# DCAF4L2 (DDB1- and CUL4-associated factor 4-like protein 2), Homo sapiens

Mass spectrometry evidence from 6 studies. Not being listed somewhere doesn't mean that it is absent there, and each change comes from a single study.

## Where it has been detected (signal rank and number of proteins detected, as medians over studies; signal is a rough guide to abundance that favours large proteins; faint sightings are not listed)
- MEG-01 cells; rank 4000 of 7400 (1 study)
- Huh7 cells; rank 6400 of 9800 (3 studies, 4800 to 7600)

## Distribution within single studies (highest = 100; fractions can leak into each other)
- HLE cells 100, HLF cells 51, PLC/PRF/5 cells 44, Huh7 cells 22
- HLE cells 100, HLF cells 50, PLC/PRF/5 cells 44, Huh7 cells 23

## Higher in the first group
- human K562 leukemia cells; CDS2 knockout vs control sgRNA: 1.7-fold (n=4)

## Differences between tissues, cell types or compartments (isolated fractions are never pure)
- Homo sapiens; HLE cells vs PH5CH hepatocytes: quantified only in HLE (n=3)